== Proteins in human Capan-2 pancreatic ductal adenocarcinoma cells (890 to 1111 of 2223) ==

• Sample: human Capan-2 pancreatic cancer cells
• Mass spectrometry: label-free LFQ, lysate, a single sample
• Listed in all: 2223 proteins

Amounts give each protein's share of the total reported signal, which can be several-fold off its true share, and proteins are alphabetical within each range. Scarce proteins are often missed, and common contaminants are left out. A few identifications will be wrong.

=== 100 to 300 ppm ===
Gene	Accession	Description
ACAA2	P42765	3-ketoacyl-CoA thiolase, mitochondrial
ACAT2	Q9BWD1	Acetyl-CoA acetyltransferase, cytosolic
ACBD3	Q9H3P7	Golgi resident protein GCP60
ACIN1	Q9UKV3	Apoptotic chromatin condensation inducer in the nucleus
ACOT9	Q9Y305	Acyl-coenzyme A thioesterase 9, mitochondrial
ACP1	P24666	Low molecular weight phosphotyrosine protein phosphatase
ACSL3	O95573	Fatty acid CoA ligase Acsl3
ACTR1A	P61163	Alpha-centractin
AIMP2	Q13155	Aminoacyl tRNA synthase complex-interacting multifunctional protein 2
ALYREF	Q86V81	THO complex subunit 4
AP2A1	O95782	AP-2 complex subunit alpha-1
ATAD3A/ATAD3C	Q9NVI7	ATPase family AAA domain-containing protein 3A
ATOX1	O00244	Copper transport protein ATOX1
ATP5F1C	P36542	ATP synthase F(1) complex subunit gamma, mitochondrial
ATP5F1D	P30049	ATP synthase F(1) complex subunit delta, mitochondrial
ATP5PB	P24539	ATP synthase peripheral stalk subunit b, mitochondrial
ATP6V1A	P38606	V-type proton ATPase catalytic subunit A
BSG	P35613	Basigin
BZW2	Q9Y6E2	eIF5-mimic protein 1
CAV1/CAV3	Q03135	Caveolin-1
CD151	P48509	CD151 antigen
CDV3	Q9UKY7	Protein CDV3 homolog
CHCHD3	Q9NX63	MICOS complex subunit MIC19
CHORDC1	Q9UHD1	Cysteine and histidine-rich domain-containing protein 1
CNPY2	Q9Y2B0	Protein canopy homolog 2
COX7A2	P14406	Cytochrome c oxidase subunit 7A2, mitochondrial
CPNE3/CPNE8/CPNE5/…	O75131	Copine-3
CSDE1	O75534	Cold shock domain-containing protein E1
DCPS	Q96C86	m7GpppX diphosphatase
DCTN2	Q13561	Dynactin subunit 2
DDX46	Q7L014	Probable ATP-dependent RNA helicase DDX46
DDX6	P26196	Probable ATP-dependent RNA helicase DDX6
DNAJA1	P31689	DnaJ homolog subfamily A member 1
DNAJA2	O60884	DnaJ homolog subfamily A member 2
DNAJB1	P25685	DnaJ homolog subfamily B member 1
DNAJC8	O75937	DnaJ homolog subfamily C member 8
DPY30	Q9C005	Protein dpy-30 homolog
DPYSL2	Q16555	Dihydropyrimidinase-related protein 2
EDF1	O60869	Endothelial differentiation-related factor 1
EGFR/ERBB2	P00533	Epidermal growth factor receptor
EIF1	P41567	Eukaryotic translation initiation factor 1
EIF3G	O75821	Eukaryotic translation initiation factor 3 subunit G
EIF5	P55010	Eukaryotic translation initiation factor 5
EML4	Q9HC35	Echinoderm microtubule-associated protein-like 4
EWSR1	Q01844	RNA-binding protein EWS
F11R	Q9Y624	Junctional adhesion molecule A
FAM136A	Q96C01	Protein FAM136A
FKBP2	P26885	Peptidyl-prolyl cis-trans isomerase FKBP2
FXR1	P51114	RNA-binding protein FXR1
GGCT	O75223	Gamma-glutamylcyclotransferase
GRN	P28799	Progranulin
IDH3A	P50213	Isocitrate dehydrogenase [NAD] subunit alpha, mitochondrial
IPO4	Q8TEX9	Importin-4
KPNA4	O00629	Importin subunit alpha-3
LAMP2	P13473	Lysosome-associated membrane glycoprotein 2
LMAN2	Q12907	Vesicular integral-membrane protein VIP36
LSS	P48449	Lanosterol synthase
MACROD1	Q9BQ69	ADP-ribose glycohydrolase MACROD1
MAGOHB	Q96A72	Protein mago nashi homolog 2
MAP4	P27816	Microtubule-associated protein 4
MARCKS	P29966	Myristoylated alanine-rich C-kinase substrate
NAA15/NAA16	Q9BXJ9	N-alpha-acetyltransferase 15, NatA auxiliary subunit
NT5C3A	Q9H0P0	Cytosolic 5'-nucleotidase 3A
NUCB1	Q02818	Nucleobindin-1
NUCKS1	Q9H1E3	Nuclear ubiquitous casein and cyclin-dependent kinase substrate 1
NUDT5	Q9UKK9	ADP-sugar pyrophosphatase
OCIAD1	Q9NX40	OCIA domain-containing protein 1
OGDH/OGDHL	Q02218	2-oxoglutarate dehydrogenase complex component E1
PABPC4/PABPC4L	Q13310	Polyadenylate-binding protein 4
PARP4	Q9UKK3	Protein mono-ADP-ribosyltransferase PARP4
PFDN2	Q9UHV9	Prefoldin subunit 2
PICALM/SNAP91	Q13492	Phosphatidylinositol-binding clathrin assembly protein
PML	P29590	Protein PML
PNP	P00491	Purine nucleoside phosphorylase
POR	P16435	NADPH--cytochrome P450 reductase
PPP2R2A/PPP2R2B/PPP2R2C	P63151	Serine/threonine-protein phosphatase 2A 55 kDa regulatory subunit B alpha isoform
PPP3CA/PPP3CB/PPP3CC	Q08209	Protein phosphatase 3 catalytic subunit alpha
PTMS	P20962	Parathymosin
QDPR	P09417	Dihydropteridine reductase
RAB1B/RAB1C	Q9H0U4	Ras-related protein Rab-1B
RAB5C	P51148	Ras-related protein Rab-5C
RANBP2/RGPD3/RGPD4/…	P49792	E3 SUMO-protein ligase RanBP2
RBBP7	Q16576	Histone-binding protein RBBP7
ROCK2	O75116	Rho-associated protein kinase 2
RPS15	P62841	Small ribosomal subunit protein uS19
RPS29	P62273	Small ribosomal subunit protein uS14
RSL1D1	O76021	Ribosomal L1 domain-containing protein 1
SAE1	Q9UBE0	SUMO-activating enzyme subunit 1
SEC31A	O94979	Protein transport protein Sec31A
SERPINB6	P35237	Serpin B6
SLC2A1	P11166	Solute carrier family 2, facilitated glucose transporter member 1
SMAP	O00193	Small acidic protein
SMC4	Q9NTJ3	Structural maintenance of chromosomes protein 4
SNRPG/SNRPGP15	P62308	Small nuclear ribonucleoprotein G
SNX2	O60749	Sorting nexin-2
SPR	P35270	Sepiapterin reductase
SRP14	P37108	Signal recognition particle 14 kDa protein
SRP68	Q9UHB9	Signal recognition particle subunit SRP68
SRP72	O76094	Signal recognition particle subunit SRP72
ST14	Q9Y5Y6	Suppressor of tumorigenicity 14 protein
STAT1	P42224	Signal transducer and activator of transcription 1-alpha/beta
STOML2	Q9UJZ1	Stomatin-like protein 2, mitochondrial
SULT2B1	O00204	Sulfotransferase 2B1
TCOF1	Q13428	Treacle protein
TFG	Q92734	Protein TFG
TJP1	Q07157	Tight junction protein 1
TKFC	Q3LXA3	Triokinase/FMN cyclase
TM9SF3	Q9HD45	Transmembrane 9 superfamily member 3
TNKS1BP1	Q9C0C2	182 kDa tankyrase-1-binding protein
TOMM70	O94826	Mitochondrial import receptor subunit TOM70
TOP1/TOP1MT	P11387	DNA topoisomerase 1
TPD52	P55327	Tumor protein D52
TSN	Q15631	Translin
TTN	Q8WZ42	Titin
TWF1	Q12792	Twinfilin-1
TXNL1	O43396	Thioredoxin-like protein 1
UBAP2L	Q14157	Ubiquitin-associated protein 2-like
UBQLN1	Q9UMX0	Ubiquilin-1
UCHL3	P15374	Ubiquitin carboxyl-terminal hydrolase isozyme L3
UQCRB	P14927	Cytochrome b-c1 complex subunit 7
UQCRFS1/UQCRFS1P1	P47985	Cytochrome b-c1 complex subunit Rieske, mitochondrial
UQCRH/UQCRHL	P07919	Cytochrome b-c1 complex subunit 6, mitochondrial
USP7	Q93009	Ubiquitin carboxyl-terminal hydrolase 7
VPS26A	O75436	Vacuolar protein sorting-associated protein 26A
VPS29	Q9UBQ0	Vacuolar protein sorting-associated protein 29
XRN2	Q9H0D6	5'-3' exoribonuclease 2

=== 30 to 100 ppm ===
Gene name	Accession	Description
ABHD14B	Q96IU4	Putative protein-lysine deacylase ABHD14B
ACSF2	Q96CM8	Medium-chain acyl-CoA ligase ACSF2, mitochondrial
ADD1/ADD2	P35611	Alpha-adducin
AGPS	O00116	Alkyldihydroxyacetonephosphate synthase, peroxisomal
ALDH18A1	P54886	Delta-1-pyrroline-5-carboxylate synthase
ANXA9	O76027	Annexin A9
ATP1B1	P05026	Sodium/potassium-transporting ATPase subunit beta-1
ATP5PF	P18859	ATP synthase peripheral stalk subunit F6, mitochondrial
BID	P55957	BH3-interacting domain death agonist
CA2	P00918	Carbonic anhydrase 2
CAB39/CAB39L	Q9Y376	Calcium-binding protein 39
CASP8	Q14790	Caspase-8
CLTB	P09497	Clathrin light chain B
CNBP	P62633	CCHC-type zinc finger nucleic acid binding protein
COX6C	P09669	Cytochrome c oxidase subunit 6C
CTSA	P10619	Lysosomal protective protein
CYC1	P08574	Cytochrome c1, heme protein, mitochondrial
CYFIP1/CYFIP2	Q7L576	Cytoplasmic FMR1-interacting protein 1
DAZAP1	Q96EP5	DAZ-associated protein 1
DBN1	Q16643	Drebrin
DDAH1	O94760	N(G),N(G)-dimethylarginine dimethylaminohydrolase 1
DDT/DDTL	P30046	D-dopachrome decarboxylase
DECR1	Q16698	2,4-dienoyl-CoA reductase [(3E)-enoyl-CoA-producing], mitochondrial
DNAJC9	Q8WXX5	DnaJ homolog subfamily C member 9
EEF1E1	O43324	Eukaryotic translation elongation factor 1 epsilon-1
EIF1AX/EIF1AY	P47813	Eukaryotic translation initiation factor 1A, X-chromosomal
EIF3J	O75822	Eukaryotic translation initiation factor 3 subunit J
EIF3K	Q9UBQ5	Eukaryotic translation initiation factor 3 subunit K
EPB41L2	O43491	Band 4.1-like protein 2
FAM120A/FAM120A2P	Q9NZB2	Constitutive coactivator of PPAR-gamma-like protein 1
FLII	Q13045	Protein flightless-1 homolog
GAA	P10253	Lysosomal alpha-glucosidase
GDI1	P31150	Rab GDP dissociation inhibitor alpha
GMFB	P60983	Glia maturation factor beta
GORASP2	Q9H8Y8	Golgi reassembly-stacking protein 2
GRB2	P62993	Growth factor receptor-bound protein 2
GRHPR	Q9UBQ7	Glyoxylate reductase/hydroxypyruvate reductase
HSDL2	Q6YN16	Hydroxysteroid dehydrogenase-like protein 2
ITPA	Q9BY32	Inosine triphosphate pyrophosphatase
KPNA2	P52292	Importin subunit alpha-1
LMAN1	P49257	Protein ERGIC-53
LRRC47	Q8N1G4	Leucine-rich repeat-containing protein 47
LRRC59	Q96AG4	Leucine-rich repeat-containing protein 59
LYPLA2	O95372	Acyl-protein thioesterase 2
MAPK1	P28482	Mitogen-activated protein kinase 1
MEAK7	Q6P9B6	MTOR-associated protein MEAK7
MSH2	P43246	DNA mismatch repair protein Msh2
MYO6	Q9UM54	Unconventional myosin-VI
NHERF1	O14745	Na(+)/H(+) exchange regulatory cofactor NHE-RF1
NME1	P15531	Nucleoside diphosphate kinase A
NMT1	P30419	Glycylpeptide N-tetradecanoyltransferase 1
NOLC1	Q14978	Nucleolar and coiled-body phosphoprotein 1
NOP58	Q9Y2X3	Nucleolar protein 58
NT5C2	P49902	Cytosolic purine 5'-nucleotidase
NUP155	O75694	Nuclear pore complex protein Nup155
PACSIN2	Q9UNF0	Protein kinase C and casein kinase substrate in neurons protein 2
PDCD10	Q9BUL8	Programmed cell death protein 10
PDHA1/PDHA2	P08559	Pyruvate dehydrogenase E1 component subunit alpha, somatic form, mitochondrial
PFDN1	O60925	Prefoldin subunit 1
PHPT1	Q9NRX4	14 kDa phosphohistidine phosphatase
PKP3	Q9Y446	Plakophilin-3
PLBD1	Q6P4A8	Phospholipase B-like 1
PMVK	Q15126	Phosphomevalonate kinase
PPIF	P30405	Peptidyl-prolyl cis-trans isomerase F, mitochondrial
PRMT5	O14744	Protein arginine N-methyltransferase 5
PSMB8	P28062	Proteasome subunit beta type-8
PSMD5	Q16401	26S proteasome non-ATPase regulatory subunit 5
PSMD8	P48556	26S proteasome non-ATPase regulatory subunit 8
PTBP3/PTBP2	O95758	Polypyrimidine tract-binding protein 3
PTPA	Q15257	Serine/threonine-protein phosphatase 2A activator
PYCARD	Q9ULZ3	Apoptosis-associated speck-like protein containing a CARD
RSU1	Q15404	Ras suppressor protein 1
RTRAF	Q9Y224	RNA transcription, translation and transport factor protein
SCARB2	Q14108	Lysosome membrane protein 2
SDF4	Q9BRK5	45 kDa calcium-binding protein
SEC23A	Q15436	Protein transport protein Sec23A
SLC1A5	Q15758	Neutral amino acid transporter B(0)
SLC25A24	Q6NUK1	Mitochondrial adenyl nucleotide antiporter SLC25A24
SLIRP	Q9GZT3	SRA stem-loop-interacting RNA-binding protein, mitochondrial
SNRPA	P09012	U1 small nuclear ribonucleoprotein A
SNRPC	P09234	U1 small nuclear ribonucleoprotein C
SNX12	Q9UMY4	Sorting nexin-12
SPINT2	O43291	Kunitz-type protease inhibitor 2
SUCLA2	Q9P2R7	Succinate--CoA ligase [ADP-forming] subunit beta, mitochondrial
SUCLG1	P53597	Succinate--CoA ligase [ADP/GDP-forming] subunit alpha, mitochondrial
TAF15	Q92804	TATA-binding protein-associated factor 2N
TMED10	P49755	Transmembrane emp24 domain-containing protein 10
TMED9	Q9BVK6	Transmembrane emp24 domain-containing protein 9
TPM1	P09493	Tropomyosin alpha-1 chain
TXNDC17	Q9BRA2	Thioredoxin domain-containing protein 17
UBE2M	P61081	NEDD8-conjugating enzyme Ubc12
UCHL5	Q9Y5K5	Ubiquitin carboxyl-terminal hydrolase isozyme L5
UFM1	P61960	Ubiquitin-fold modifier 1
XPNPEP1	Q9NQW7	Xaa-Pro aminopeptidase 1
YBX3	P16989	Y-box-binding protein 3
ZYX	Q15942	Zyxin